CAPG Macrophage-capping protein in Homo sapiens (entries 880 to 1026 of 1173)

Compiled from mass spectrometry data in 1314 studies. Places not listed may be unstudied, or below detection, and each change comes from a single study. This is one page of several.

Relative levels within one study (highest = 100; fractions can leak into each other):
* foreskin fibroblasts 100, induced pluripotent stem cells 52, embryoid bodies 22
* HT-29 cells 100, induced pluripotent stem cells 43, RKO cells 33
* foreskin fibroblasts 100, embryonic stem cells 52, embryoid bodies 50
* A-498 cells 100, Caki-2 cells 55, Caki-1 cells 34, ACHN cells 28, down to ECRF24 cells 13
* HCC1937 cells 100, MDA-MB-415 cells 91, MCF7 cells 41, T47D cells 38, down to BT-20 cells 8
* MM1 cells 100, Mono-Mac-6 cells 95, U-937 cells 66, SKM-1 cells 58, down to UT-7 cells 2
* G-361 cells 100, SK-MEL-1 cells 50, A375 cells 26, SH-4 cells 8, down to SK-MEL-3 cells 1
* TALL-104 cells 100, CCRF-HSB-2 cells 62, COG-LL-355h cells 51, COG-LL-317 cells 49, down to NALM-6 cells 5
* COR-L24 cells 100, KYSE-270 cells 22, SU.86.86 cells 20
* AsPC-1 cells 100, MIA PaCa-2 cells 25, PL45 cells 21, Hs 766T cells 10
* foreskin fibroblasts 100, embryonic stem cells 34, 2102Ep cells 30
* MKN cells 100, HFE cells 26, NUGC cells 4
* HUVEC 100, iPSC-derived endothelial cells 27, induced pluripotent stem cells 8
* Jurkat cells 100, CAL-33 cells 38, SK-N-AS cells 2, HEK293T cells 1
* vertebra 100, pelvis 64, skull 46
* adipocytes 100, stromal vascular fraction 94, white adipose tissue 48
* HCT116 cells 100, U2OS cells 46, HEK293T cells 6, RPE1 cells 4
* SNU-387 cells 100, PH5CH hepatocytes 52, Huh7 cells 37, HLE cells 36, down to PLC/PRF/5 cells 1
* SK-MEL-2 cells 100, Jurkat cells 91, NCI-H1975 cells 63, BLM cells 44, down to NCI-H2030 cells 1
* colorectal cancer cell lines culture medium 100, pancreatic cancer cell lines culture medium 95, cancer-associated fibroblasts culture medium 72, lung cancer cell lines culture medium 54
* SW1990 cells 100, AsPC-1 cells 85, MIA PaCa-2 cells 37, HPAC cells 29, down to Panc 10.05 cells 23
* Jurkat cells 100, GAMG cells 29, RKO cells 20, MCF7 cells 15, down to LNCaP cells 1
* SNU-387 cells 100, PH5CH cells 51, Huh7 cells 37, HLE cells 36, down to PLC/PRF/5 cells 1
* GIN8 cells 100, astrocytes 43, GIN31 cells 34
* GIN8 cells membranes 100, astrocytes membranes 42, GIN31 cells membranes 25
* SK-OV-3 cells 100, CaOV3 cells 69, JHOC-5 cells 49, NIH:OVCAR-3 cells 25, down to IGROV1 cells 3
* gastric tumor tissue immune cells 100, gastric tumor tissue 85, gastric tumor stroma 45
* fractions of neural stem cells: cytosol 100, whole 84, nucleus 42
* NOMO-1 cells 100, K562 cells 15
* fractions of MDA-MB-231 cells: large extracellular vesicles 100, blebbisomes 73, motile vesicles 51, small extracellular vesicles 27

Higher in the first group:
* vemurafenib (24 h) vs untreated, in human A375 melanoma cells: 1.7x (n=3)
* riboflavin-deficient vs 1 µM riboflavin medium, 144 h, in human A375 melanoma cells: 1.6x (n=5)
* BRAF-inhibitor-resistant A375R vs parental A375, both DMSO-treated, in BRAF-inhibitor-resistant human A375R melanoma cells selected with PLX4032 vs human A375 melanoma cells: 2.1x (n=4)
* gefitinib (48 h) vs untreated, both with control siRNA, in human A431 epidermoid carcinoma cells: 1.4x (n=3)
* actinomycin D + nutlin-3a vs untreated, in human A549 lung carcinoma cells (lysate): 2.7x (n=3)
* PR8 virus with NS1 F103/M106 infection vs mock, in human A549 cells: 1.5x (n=6)
* bleomycin (60 ug/mL, 72 h) vs DMSO control, in human A549 lung adenocarcinoma cells: 1.5x (n=5)
* doxycycline-induced EWSR1-FLI1 knockdown vs untreated, in human A673 Ewing sarcoma cells with doxycycline-inducible EWSR1-FLI1 shRNA: 1.7x (n=3)
* c9+FTLD-TDP vs healthy control, in brain tissue from human donors: 2.1x (n=10)
* triple-negative breast tumor vs matched adjacent non-tumor tissue, in surgically resected breast tissue from patients with triple-negative breast cancer: 2.3x (n=9)
* SARS-CoV-2 infection (24 h) vs mock, in human Calu-3 cells: 2.1x (n=3)
* hESC-macrophage engraftment vs no macrophages, day 3, in engineered cardiac microtissues from human embryonic stem cell-derived cardiomyocytes and fibroblasts: 17x (n=7)
* hESC-macrophage engraftment vs no macrophages, day 14, in engineered cardiac microtissues from human embryonic stem cell-derived cardiomyocytes and fibroblasts: 11x (n=9)
* atheromatous plaque vs healthy artery, in human carotid artery tissue: quantified only in Atheroma (n=5)
* complicated lesion vs healthy artery, in human carotid artery tissue: quantified only in Complicated lesion (n=5)
* iTreg vs Th0 polarization, both at 5 days, in human CD4+ T cells isolated from blood and cultured in vitro: 1.4x (n=3)
* TWS119 (7 µmol/L) vs DMSO, in chronically stimulated human primary CD8+ T cells expanded in culture: 2.3x (n=3)
* primary colorectal cancer tumour vs normal colon tissue, in formalin-fixed paraffin-embedded tissue from colorectal cancer patients: 1.5x (n=16)
* differentiated cells vs stem cells, in differentiated epithelial cells of human colon organoids grown in vitro vs stem cells of human colon organoids grown in vitro: 1.7x (n=3)
* colorectal adenocarcinoma vs matched benign colonic mucosa, in colorectal adenocarcinoma tissue of colorectal cancer patients vs colonic mucosa of colorectal cancer patients: 1.9x (n=15)
* Torin vs DMSO, in cultured human cells (FamC set): 1.4x (n=4)
* STM METTL3 inhibitor vs DMSO, in secreted proteins in conditioned medium of cultured human cells: 1.3x (n=4)
* P2 + P5 peptides vs untreated, in secreted proteins in serum-free culture supernatant of primary human dermal fibroblasts: quantified only in P2+P5 peptides (n=3)
* conversion into adipocyte-like cells vs non-converted fibroblasts, in normal human dermal fibroblasts cultured in vitro: 1.9x (n=6)
* embryoid body differentiation vs undifferentiated stem cells, in embryoid bodies differentiated from human HS980 embryonic stem cells vs human HS980 embryonic stem cells: 1.6x (n=3)
* DAP5 shRNA knockdown vs non-targeting shRNA, in human H9 embryonic stem cells grown on Matrigel after passage on mouse feeder fibroblasts: 1.6x (n=4)
* neoplastic parenchyma vs histologically healthy acinar parenchyma, in microdissected parenchymal regions of pancreas from pancreatic ductal adenocarcinoma patients: 2.3x (n=9)
* C9ORF72 frontotemporal dementia vs control, in synaptosomes from postmortem human frontal cortex: 1.8x (n=10)
* differentiated glioma cells vs glioma stem-like cells, in conditioned medium of patient-derived human glioblastoma cell lines MGG4, MGG6 and MGG8: 19x (n=3)
* 5 µM FRB56 vs untreated, in patient-derived GNS166 glioma stem cells cultured as adherent neural stem cell cultures: 1.6x (n=4)
* YRDC knockdown vs control knockdown, both in high threonine medium, in human GSC456 glioblastoma stem cells: 2.2x (n=4)
* hydrocortisone (2.75 µM, 48 h) vs vehicle, in human H1944 lung adenocarcinoma cells grown after hormone deprivation: 1.9x (n=3)
* conditioned medium from UVA-irradiated NHEK vs from non-irradiated NHEK, in human HaCaT keratinocyte cell line: 1.7x (n=7)
* chloroquine vs untreated, in human Hap1 cells: 6.7x (n=2)
* gefitinib-resistant HCC827/GR vs parental HCC827, in human HCC827 lung adenocarcinoma cells: 2.1x (n=3)
* KRAS G12D vs wild-type KRAS expression, in human HEK293 Flp-In T-REx cells with tetracycline-induced KRAS-APEX2 fusion: 1.9x (n=3)
* KRAS G13D vs wild-type KRAS expression, in human HEK293 Flp-In T-REx cells with tetracycline-induced KRAS-APEX2 fusion: 2x (n=3)
* COX6B1 knockout vs wild type, in human HEK293 cells: 9.2x (n=3)
* ATP5F1B knockout vs wild type, in human HEK293 cells: 7.9x (n=3)
* hypoxia (1% O2, 1 week) vs normoxia (21% O2), in human HEK293 wild-type cells: 3.5x (n=3)
* doxycycline-induced SPG7 E409Q vs uninduced (DMSO), in human HEK cells with inducible His-tagged SPG7: 1.6x (n=5)
* HBO1 overexpression vs empty vector, in human HEK293T cells: quantified only in HBO1 overexpression (n=3)
* 14 days on 3D PDMS scaffolds vs day 0, in CD34-positive hematopoietic stem cells from mobilized peripheral blood of healthy donors, expanded in vitro: 2.4x (n=4)
* day 12 of HC3X differentiation vs day 0 undifferentiated, in human induced pluripotent stem cells undergoing hepatogenic differentiation: 1.8x (n=4)
* two weeks vs one week in culture, untreated, in 3D spheroids of primary human hepatocytes: 5.2x (n=3)
* sodium butyrate (0.5 mM, 5 days) vs undifferentiated, in human HL-60 clone 15 cells: 2.5x (n=4)
* sodium butyrate plus IL-5 (5 days) vs undifferentiated, in human HL-60 clone 15 cells: 2.3x (n=4)
* PSTK knockout vs wild type, both treated with BSO, in human HT-1080 cells: 1.5x (n=5)
* PHD2 and GSTP1 double knockout vs control, in human HT29 colorectal cancer cells: 2.1x (n=3)
* serum starvation (0.01% FBS, 1 day) vs complete medium, in proliferative early-passage human IMR90 lung fibroblasts: 1.7x (n=3)
* induced hepatocytes vs iPSCs, both control, in induced hepatocytes differentiated from human iPSCs in culture vs human induced pluripotent stem cells: 2.7x (n=5)
* FAM134C-GFP rescue vs double knockout without rescue, in human H9 embryonic stem cell-derived induced neurons at day 12 of differentiation: 1.5x (n=3)
* aneurysm tissue without thrombus vs control aorta, in infrarenal abdominal aorta tissue from human adults: 2.4x (n=5)
* iPSC-derived endothelial cells (day 21) vs undifferentiated iPSCs, in human iPSC-derived endothelial cells vs human induced pluripotent stem cells: 3.3x (n=3)
* day 17 of differentiation vs day 0, in human induced pluripotent stem cells differentiated into keratinocytes in culture: 9.2x (n=5)
* day 1 vs day 0 of doxycycline-induced NGN3 differentiation, in human NGN3-inducible iPSC-derived neurons (NGN3m line) differentiated in culture: 1.7x (n=3)
* day 4 of differentiation vs day 0 iPSCs, in human Ff-I01 iPSCs differentiated into hepatocyte-like cells in 2D culture: 1.9x (n=2)
* day 13 of differentiation vs day 0 iPSCs, in human Ff-I01 iPSCs differentiated into hepatocyte-like cells in 2D culture: 1.7x (n=3)
* day 21 of differentiation vs day 0 iPSCs, in human Ff-I01 iPSCs differentiated into hepatocyte-like cells in 2D culture: 3.6x (n=3)
* pitavastatin (24 h) vs DMSO, in LacZ-expressing cells, in chronically BRAF-inhibitor adapted human K029A melanoma cells: 1.5x (n=3)
* PMA vs untreated, in SNORD127-inactivated cells, in human K562 cells with SNORD127 gene inactivated: 3.3x (n=3)
* PMA vs untreated, in SNORD98-inactivated cells, in human K562 cells with SNORD98 gene inactivated: 2.8x (n=4)
* PMA vs untreated, in SNORD91A-inactivated cells, in human K562 cells with SNORD91A gene inactivated: 3.6x (n=4)
* chromophobe renal cell carcinoma tumour vs adjacent healthy kidney tissue, in adjacent non-tumour kidney tissue from patients with chromophobe renal cell carcinoma: 2.9x (n=10)
* day 34 vs day 22 of differentiation, in kidney organoids differentiated from human induced pluripotent stem cells: 2x (n=3)
* aortic valve stenosis vs mitral valve regurgitation, in left ventricular myocardial tissue of human adults: 2.7x (n=17)
* hepatocellular carcinoma tumor vs adjacent non-tumor tissue, in liver tissue from patients with hepatocellular carcinoma: 4x (n=124)
* hepatocellular carcinoma tumor vs matched adjacent non-tumor tissue, in liver tissue of hepatocellular carcinoma patients: 3.9x (n=8)
* lymphocyte-rich hepatocellular carcinoma vs adjacent normal tissue, in formalin-fixed paraffin-embedded liver tissue from patients with hepatocellular carcinoma: 10x (n=13)
* hepatocellular carcinoma tumor vs adjacent non-tumorous liver, in immune cell-depleted cell pellets (tumor, hepatocyte and stromal cells) from liver tissue of patients with hepatocellular carcinoma: 3.6x (n=29)
* severe alcohol-related hepatitis vs healthy liver, in RIPA-soluble protein fraction of human liver tissue: 28x (n=11)
* alcohol-related cirrhosis vs healthy liver, in RIPA-soluble protein fraction of human liver tissue: 5.7x (n=11)
* severe alcohol-related hepatitis vs alcohol-related cirrhosis, in RIPA-soluble protein fraction of human liver tissue: 5x (n=12)
* severe alcohol-related hepatitis vs healthy liver, in RIPA-insoluble protein fraction of human liver tissue: quantified only in Alcoholic hepatitis (n=11)
* severe alcohol-related hepatitis vs alcohol-related cirrhosis, in RIPA-insoluble protein fraction of human liver tissue: 6.5x (n=11)
* autoimmune hepatitis vs metabolic dysfunction-associated steatotic liver disease, in liver tissue of adults: 1.5x (n=15)
* M1 macrophages vs monocytes, in monocyte-derived myeloid cells from healthy human blood donors vs monocytes from healthy human blood donors: 4x (n=3)
* M2 macrophages vs monocytes, in monocyte-derived myeloid cells from healthy human blood donors vs monocytes from healthy human blood donors: 4.1x (n=3)
* TGF-β1 (10 days) vs untreated, in human MCF10A cells: 1.4x (n=2)
* NEDD4 siRNA knockdown vs control siRNA, in human MDA-MB-231 breast cancer cells: 1.3x (n=3)
* palbociclib (7 days) vs DMSO, in serum-containing medium, in human MDA-MB-231 breast cancer cells: 1.6x (n=2)
* palbociclib (7 days) vs DMSO, serum-free medium for the last 24 h, in human MDA-MB-231 breast cancer cells: 1.7x (n=3)
* palbociclib (7 days) vs DMSO, in serum-free culture medium of human MDA-MB-231 breast cancer cells: 1.9x (n=3)
* radioresistant vs parental (radiosensitive), in human MDA-MB-231 triple-negative breast cancer cells: 4.7x (n=3)
* doxycycline-induced EWSR1-FLI1 knockdown vs untreated, in human MHH-ES-1 Ewing sarcoma cells with doxycycline-inducible EWSR1-FLI1 shRNA: 1.5x (n=3)
* 100 nM crenolanib vs DMSO control, in extracellular vesicles secreted by human MOLM-14 acute myeloid leukemia cells: 1.4x (n=3)
* 10 nM crenolanib plus 50 nM HPI-1 vs DMSO control, in extracellular vesicles secreted by human MOLM-14 acute myeloid leukemia cells: 1.4x (n=3)
* POEA (24 h) vs water, in human MUTZ-3-derived dendritic-like cells: 1.8x (n=3)
* CAF-induced MDSC vs immature dendritic cells, in monocyte-derived myeloid cells from healthy human blood donors: 1.6x (n=3)
* day 120 vs day 40 in hSYN1::dTomato+ neurons, in hSYN1::dTomato-positive cells FACS-sorted from telencephalic organoids grown from human H9 dual reporter stem cells: 1.7x (n=3)
* EZH2 inhibitor vs DMSO, in human OCI-Ly18 diffuse large B cell lymphoma cells: 1.6x (n=4)
* DOT1L inhibitor plus EZH2 inhibitor vs DMSO, in human OCI-Ly18 diffuse large B cell lymphoma cells: 2x (n=4)
* RMC-7977 (168 h) vs DMSO, in human PANC-1 pancreatic cancer cells: 1.7x (n=3)
* pancreatoblastoma vs normal, in formalin-fixed paraffin-embedded pancreas tissue from people: 1.8x (n=9)
* pancreatic ductal adenocarcinoma vs normal, in formalin-fixed paraffin-embedded pancreas tissue from people: 7.7x (n=9)
* day 59 duct-like organoids vs day 13 pancreatic progenitors, in pancreatic cells differentiated in vitro from human embryonic stem cell line HUES8: 2.1x (n=3)
* 500 nM brequinar (7 days) vs DMSO, in human PaTu-8902 pancreatic cancer cells: 1.5x (n=3)
* 5 uM brequinar (7 days) vs DMSO, in human PaTu-8902 pancreatic cancer cells: 2.7x (n=3)
* day 8 vs day 0 of neuronal induction, 2D culture, in human ReNcell neural stem cells differentiated into neurons: 1.6x (n=2)
* CTCF degradation by IAA (48 h) vs untreated, in human SEM B-cell acute lymphoblastic leukemia cells carrying an auxin-inducible degron on CTCF: 1.5x (n=3)
* CDS2 knockout vs control sgRNA, in human SK-MEL-2 melanoma cells: 1.6x (n=4)
* primary ciliary dyskinesia vs cystic fibrosis before therapy, in sputum of adults and adolescents: 2.1x (n=29)
* ELX/TEZ/IVA treatment vs baseline before treatment, in sputum of people with cystic fibrosis: 1.5x (n=23)
* MZ1-resistant vs parental, in human SUM159 breast cancer cells: 5.8x (n=4)
* postoperative leakage vs no leakage, day 3 after surgery, in postoperative abdominal drain fluid from patients after pancreatic surgery: 1.7x (n=14)
* acidic pH 6.4 vs pH 7.4, both in hypoxia, in human SW1222 colorectal cancer cells: 1.6x (n=3)
* SW620 vs SW480 cells, in human SW620 colorectal adenocarcinoma cells vs human SW480 colorectal adenocarcinoma cells: 1.4x (n=3)
* BAP1 overexpression vs control, after syncytiotrophoblast differentiation, in syncytiotrophoblasts differentiated in culture from human trophoblast stem cells: 1.8x (n=3)
* semantic dementia vs non-demented controls, in laser-microdissected grey matter of temporal cortex from human post-mortem brain: 3.5x (n=22)
* early-onset Alzheimer's disease vs age-matched cognitively unimpaired younger controls, in post-mortem middle temporal lobe grey matter from human donors: 4x (n=11)
* late-onset Alzheimer's disease vs age-matched cognitively unimpaired older controls, in post-mortem middle temporal lobe grey matter from human donors: 1.9x (n=31)
* PMA-differentiated M0 macrophages vs undifferentiated THP-1 monocytes, in PMA-differentiated human THP-1 macrophages vs human THP-1 cells: 1.8x (n=3)
* BAP1 overexpression vs control, in trophoblast organoids derived from human trophoblast stem cells: 1.6x (n=3)
* prostratin vs untreated, in human U937 promonocytic cells: 1.4x (n=3)
* DON plus prostratin vs untreated, in human U937 promonocytic cells: 1.3x (n=3)
* recipients 4 weeks after transplantation vs donors before transplantation, in urine of people in living kidney transplantation: 2.4x (n=23)
* MS chronic inactive lesion vs control white matter, in laser-microdissected formalin-fixed post-mortem human brain tissue: 3.6x (n=3)